## Rattus norvegicus Sult2a6 (Sulfotransferase 2A6)

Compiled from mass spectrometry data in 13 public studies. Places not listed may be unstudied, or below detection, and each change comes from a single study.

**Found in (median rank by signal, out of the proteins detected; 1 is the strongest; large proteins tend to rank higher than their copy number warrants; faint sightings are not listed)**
liver	rank 490 of 3300 (11 studies, middle half 160 to 1400)
primary hepatocytes	rank 420 of 2200 (1 study)

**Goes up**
liver microsomal fraction of adult male Wistar rats; morphine (10 mg/kg daily, 10 days) vs saline control: 1.9-fold (n=3)

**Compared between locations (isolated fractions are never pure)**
Rattus norvegicus; testis vs liver, both fresh frozen: quantified only in liver frozen (n=4)